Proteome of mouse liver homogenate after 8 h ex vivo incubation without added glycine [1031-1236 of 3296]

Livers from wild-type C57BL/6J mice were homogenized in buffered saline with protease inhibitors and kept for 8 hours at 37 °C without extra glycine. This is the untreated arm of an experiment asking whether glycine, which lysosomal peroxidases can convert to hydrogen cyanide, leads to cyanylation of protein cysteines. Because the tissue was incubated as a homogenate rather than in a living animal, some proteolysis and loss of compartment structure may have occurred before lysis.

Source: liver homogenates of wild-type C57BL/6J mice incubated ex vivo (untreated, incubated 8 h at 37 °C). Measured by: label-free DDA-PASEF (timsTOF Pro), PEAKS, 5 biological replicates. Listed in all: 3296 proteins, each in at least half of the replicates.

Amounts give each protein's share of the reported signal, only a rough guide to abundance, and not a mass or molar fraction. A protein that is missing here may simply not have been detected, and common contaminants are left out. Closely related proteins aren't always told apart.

rank	gene	description	share (ppm)
1031	Rangap1	Ran GTPase-activating protein 1	120
1032	Ndufa9	NADH dehydrogenase [ubiquinone] 1 alpha subcomplex subunit 9, mitochondrial	120
1033	Gcn1	Stalled ribosome sensor GCN1	120
1034	C4b	Complement C4-B	120
1035	Dock9	Dedicator of cytokinesis protein 9	120
1036	Uggt1	UDP-glucose:glycoprotein glucosyltransferase 1	120
1037	Tpr	Nucleoprotein TPR	120
1038	Acss3	Acyl-CoA synthetase short-chain family member 3, mitochondrial	120
1039	Coro1a	Coronin-1A	120
1040	Galk1	Galactokinase	120
1041	Cyp3a13	Cytochrome P450 3A13	120
1042	Ugt2a3	UDP-glucuronosyltransferase 2A3	120
1043	Mcee	Methylmalonyl-CoA epimerase, mitochondrial	120
1044	Tjp1	Tight junction protein 1	120
1045	Npm1	Nucleophosmin	120
1046	Nans	N-acetylneuraminate-9-phosphate synthase	120
1047	Arpc4	Actin-related protein 2/3 complex subunit 4	120
1048	Ctsb	Cathepsin B	120
1049	Cstb	Cystatin-B	120
1050	Vdac2	Non-selective voltage-gated ion channel VDAC2	120
1051	Ap2m1	AP-2 complex subunit mu	120
1052	Agpat2	1-acyl-sn-glycerol-3-phosphate acyltransferase beta	120
1053	Sbds	Ribosome maturation protein SBDS	120
1054	Lgals1	Galectin-1	120
1055	Fdx1	Adrenodoxin, mitochondrial	120
1056	Matr3	Matrin-3	120
1057	Dbnl	Drebrin-like protein	120
1058	Arhgdib	Rho GDP-dissociation inhibitor 2	110
1059	Creg1	Protein CREG1	110
1060	Arfgap2	ADP-ribosylation factor GTPase-activating protein 2	110
1061	Kgd4	Alpha-ketoglutarate dehydrogenase component 4	110
1062	Ehd1	EH domain-containing protein 1	110
1063	Puf60	Poly(U)-binding-splicing factor PUF60	110
1064	Sec63	Translocation protein SEC63 homolog	110
1065	Crk	Adapter molecule crk	110
1066	Actr2	Actin-related protein 2	110
1067	Myl12b	Myosin regulatory light chain 12B	110
1068	Ptrh2	Peptidyl-tRNA hydrolase 2, mitochondrial	110
1069	H6pd	GDH/6PGL endoplasmic bifunctional protein	110
1070	Dcps	m7GpppX diphosphatase	110
1071	Srp68	Signal recognition particle subunit SRP68	110
1072	Dnajc11	DnaJ homolog subfamily C member 11	110
1073	Dkc1	H/ACA ribonucleoprotein complex subunit DKC1	110
1074	Ruvbl1	RuvB-like 1	110
1075	Pcyox1	Prenylcysteine oxidase 1	110
1076	Ptges3	Prostaglandin E synthase 3	110
1077	Gstm6	Glutathione S-transferase Mu 6	110
1078	Lactb	Serine beta-lactamase-like protein LACTB, mitochondrial	110
1079	Nap1l1	Nucleosome assembly protein 1-like 1	110
1080	Apob	Apolipoprotein B-100	110
1081	Pitpnb	Phosphatidylinositol transfer protein beta isoform	110
1082	Rpl38	Large ribosomal subunit protein eL38	110
1083	Stat6	Signal transducer and transcription activator 6	110
1084	Pafah1b2	Platelet-activating factor acetylhydrolase IB subunit alpha2	110
1085	Ap2a2	AP-2 complex subunit alpha-2	110
1086	Vdac3	Non-selective voltage-gated ion channel VDAC3	110
1087	Snx25	Sorting nexin-25	110
1088	Kif5b	Kinesin-1 heavy chain	110
1089	Trim28	Transcription intermediary factor 1-beta	110
1090	Pir	Pirin	110
1091	Jup	Junction plakoglobin	110
1092	Ccz1	Vacuolar fusion protein CCZ1 homolog	110
1093	Eif2a	Eukaryotic translation initiation factor 2A	110
1094	Cyp2c38	Cytochrome P450 2C38	110
1095	Fus	RNA-binding protein FUS	110
1096	Ube2k	Ubiquitin-conjugating enzyme E2 K	110
1097	Erap1	Endoplasmic reticulum aminopeptidase 1	110
1098	Coasy	Bifunctional coenzyme A synthase	110
1099	Ndufa6	NADH dehydrogenase [ubiquinone] 1 alpha subcomplex subunit 6	110
1100	Anpep	Aminopeptidase N	110
1101	Snx3	Sorting nexin-3	110
1102	Aspg	60 kDa lysophospholipase	110
1103	Itgb1	Integrin beta-1	110
1104	Anp32b	Acidic leucine-rich nuclear phosphoprotein 32 family member B	110
1105	Arpc5	Actin-related protein 2/3 complex subunit 5	110
1106	Vcpip1	Deubiquitinating protein VCPIP1	110
1107	Snrpd3	Small nuclear ribonucleoprotein Sm D3	110
1108	Edf1	Endothelial differentiation-related factor 1	110
1109	Slc25a10	Mitochondrial dicarboxylate carrier	110
1110	Ndufa10	NADH dehydrogenase [ubiquinone] 1 alpha subcomplex subunit 10, mitochondrial	110
1111	Akr1b1	Aldo-keto reductase family 1 member B1	110
1112	Tagln2	Transgelin-2	100
1113	Pard3	Partitioning defective 3 homolog	100
1114	Cdo1	Cysteine dioxygenase type 1	100
1115	Sult3a1	Amine sulfotransferase	100
1116	Pdcd11	Protein RRP5 homolog	100
1117	Arpc1b	Actin-related protein 2/3 complex subunit 1B	100
1118	Mars1	Methionine--tRNA ligase, cytoplasmic	100
1119	Nup58	Nucleoporin p58/p45	100
1120	Apmap	Adipocyte plasma membrane-associated protein	100
1121	Inpp1	Inositol polyphosphate 1-phosphatase	100
1122	Ddx6	Probable ATP-dependent RNA helicase DDX6	100
1123	Dnaja3	DnaJ homolog subfamily A member 3, mitochondrial	100
1124	Bckdhb	2-oxoisovalerate dehydrogenase subunit beta, mitochondrial	100
1125	Thoc2	THO complex subunit 2	100
1126	Numa1	Nuclear mitotic apparatus protein 1	100
1127	Clec4f	C-type lectin domain family 4 member F	100
1128	Eif3l	Eukaryotic translation initiation factor 3 subunit L	100
1129	Slc25a11	Mitochondrial 2-oxoglutarate/malate carrier protein	100
1130	Uso1	General vesicular transport factor p115	100
1131	Mup3	Major urinary protein 3	100
1132	Rbmxl1	RNA binding motif protein, X-linked-like-1	100
1133	Serpina1b	Alpha-1-antitrypsin 1-2	100
1134	Csnk2a1	Casein kinase II subunit alpha	100
1135	Taco1	Translational activator of cytochrome c oxidase 1	100
1136	Serpinc1	Antithrombin-III	99
1137	Iyd	Iodotyrosine deiodinase 1	99
1138	Pdap1	28 kDa heat- and acid-stable phosphoprotein	99
1139	Akr1c18	Aldo-keto reductase family 1 member C18	99
1140	Vwa8	von Willebrand factor A domain-containing protein 8	99
1141	Rps9	Small ribosomal subunit protein uS4	99
1142	Pcyt2	Ethanolamine-phosphate cytidylyltransferase	98
1143	Scyl2	SCY1-like protein 2	98
1144	Idh3g	Isocitrate dehydrogenase [NAD] subunit gamma 1, mitochondrial	98
1145	Ppp1r7	Protein phosphatase 1 regulatory subunit 7	98
1146	Cul5	Cullin-5	97
1147	Rbm8a	RNA-binding protein 8A	97
1148	Nudt2	Bis(5'-nucleosyl)-tetraphosphatase [asymmetrical]	97
1149	Eea1	Early endosome antigen 1	97
1150	Lypla1	Acyl-protein thioesterase 1	97
1151	Tmem43	Transmembrane protein 43	97
1152	Ca8	Carbonic anhydrase-related protein	97
1153	Csrp1	Cysteine and glycine-rich protein 1	97
1154	Ddx42	ATP-dependent RNA helicase DDX42	97
1155	Flnc	Filamin-C	97
1156	Phkb	Phosphorylase b kinase regulatory subunit beta	97
1157	Pdlim1	PDZ and LIM domain protein 1	97
1158	Pfkl	ATP-dependent 6-phosphofructokinase, liver type	97
1159	Egfr	Epidermal growth factor receptor	96
1160	Hsd17b11	Estradiol 17-beta-dehydrogenase 11	96
1161	H1-2	Histone H1.2	96
1162	Dnaja2	DnaJ homolog subfamily A member 2	96
1163	Epb41	Protein 4.1	96
1164	Nudt12	NAD-capped RNA hydrolase NUDT12	96
1165	Mtdh	Protein LYRIC	96
1166	Hsd17b2	Estradiol 17-beta-dehydrogenase 2	96
1167	Eif3f	Eukaryotic translation initiation factor 3 subunit F	96
1168	Pcbp2	Poly(rC)-binding protein 2	95
1169	Pm20d1	N-fatty-acyl-amino acid synthase/hydrolase PM20D1	95
1170	Ppcs	Phosphopantothenate--cysteine ligase	95
1171	Clmn	Calmin	95
1172	Tpk1	Thiamine pyrophosphokinase 1	95
1173	Cops4	COP9 signalosome complex subunit 4	95
1174	Sf3b3	Splicing factor 3B subunit 3	95
1175	Prpsap1	Phosphoribosyl pyrophosphate synthase-associated protein 1	95
1176	Sntb1	Beta-1-syntrophin	95
1177	Atp5mk	ATP synthase F(0) complex subunit k, mitochondrial	95
1178	Ttr	Transthyretin	94
1179	Hnrnpll	Heterogeneous nuclear ribonucleoprotein L-like	94
1180	Helz2	3'-5' exoribonuclease HELZ2	94
1181	Pmm2	Phosphomannomutase 2	94
1182	Adh4	All-trans-retinol dehydrogenase [NAD(+)] ADH4	94
1183	Psmb6	Proteasome subunit beta type-6	94
1184	Sorbs2	Sorbin and SH3 domain-containing protein 2	94
1185	Sec24a	Protein transport protein Sec24A	93
1186	Eif1a	Eukaryotic translation initiation factor 1A	93
1187	Palmd	Palmdelphin	93
1188	Prelp	Prolargin	93
1189	Nt5c	5'(3')-deoxyribonucleotidase, cytosolic type	93
1190	Atad1	Outer mitochondrial transmembrane helix translocase	92
1191	Add1	Alpha-adducin	92
1192	Glrx	Glutaredoxin-1	92
1193	Nploc4	Nuclear protein localization protein 4 homolog	92
1194	Fxr1	RNA-binding protein FXR1	92
1195	Eif5b	Eukaryotic translation initiation factor 5B	92
1196	Aimp2	Aminoacyl tRNA synthase complex-interacting multifunctional protein 2	92
1197	Prps1	Ribose-phosphate pyrophosphokinase 1	92
1198	Bche	Cholinesterase	92
1199	Rbm39	RNA-binding protein 39	91
1200	Hdhd2	Haloacid dehalogenase-like hydrolase domain-containing protein 2	91
1201	Ces1c	Carboxylesterase 1C	91
1202	Serpina1c	Alpha-1-antitrypsin 1-3	91
1203	Atp6v1b2	V-type proton ATPase subunit B, brain isoform	91
1204	Slc25a1	Tricarboxylate transport protein, mitochondrial	90
1205	Coq3	Ubiquinone biosynthesis O-methyltransferase, mitochondrial	90
1206	Eftud2	116 kDa U5 small nuclear ribonucleoprotein component	90
1207	Enpep	Glutamyl aminopeptidase	90
1208	Psmd13	26S proteasome non-ATPase regulatory subunit 13	89
1209	Sult1d1	Sulfotransferase 1 family member D1	89
1210	Afmid	Kynurenine formamidase	89
1211	Serpina3n	Serine protease inhibitor A3N	89
1212	Macf1	Microtubule-actin cross-linking factor 1, isoforms 1/2/3/4	88
1213	Hnf4a	Hepatocyte nuclear factor 4-alpha	88
1214	Atp6v1h	V-type proton ATPase subunit H	88
1215	Paics	Bifunctional phosphoribosylaminoimidazole carboxylase/phosphoribosylaminoimidazole succinocarboxamide synthetase	88
1216	Itih1	Inter-alpha-trypsin inhibitor heavy chain H1	88
1217	Rbbp9	Serine hydrolase RBBP9	88
1218	Cutc	Copper homeostasis protein cutC homolog	88
1219	Farsb	Phenylalanine--tRNA ligase beta subunit	88
1220	Kpna3	Importin subunit alpha-4	87
1221	Apool	MICOS complex subunit Mic27	87
1222	Phyh	Phytanoyl-CoA dioxygenase, peroxisomal	87
1223	Adi1	Acireductone dioxygenase	87
1224	Mal2	Protein MAL2	87
1225	Gspt1	Eukaryotic peptide chain release factor GTP-binding subunit ERF3A	87
1226	Dhrs4	Dehydrogenase/reductase SDR family member 4	87
1227	Myo6	Unconventional myosin-VI	87
1228	Lgals3	Galectin-3	87
1229	Acadsb	Short/branched chain specific acyl-CoA dehydrogenase, mitochondrial	86
1230	Dsg2	Desmoglein-2	86
1231	Ncstn	Nicastrin	86
1232	Phyhd1	Phytanoyl-CoA dioxygenase domain-containing protein 1	86
1233	Mapre2	Microtubule-associated protein RP/EB family member 2	86
1234	Timm50	Mitochondrial import inner membrane translocase subunit TIM50	86
1235	Rab9a	Ras-related protein Rab-9A	86
1236	Actr1a	Alpha-centractin	86